Os02g0787300 – Os02g0787300 protein in Oryza sativa [Q6K4Q0]

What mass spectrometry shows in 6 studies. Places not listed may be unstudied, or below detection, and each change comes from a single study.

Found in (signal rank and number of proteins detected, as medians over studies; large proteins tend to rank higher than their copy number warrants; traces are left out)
• leaf — rank 2000 of 7500 (3 studies, 1300 to 3500)
• cultured cells — rank 1200 of 1900 (1 study)
• seedling — rank 1900 of 4200 (1 study)
• shoot (Oryza sativa with Rhizoctonia solani) — rank 2400 of 4300 (1 study)
• seed — rank 2800 of 6000 (1 study)
• shoot — rank 2500 of 4300 (1 study)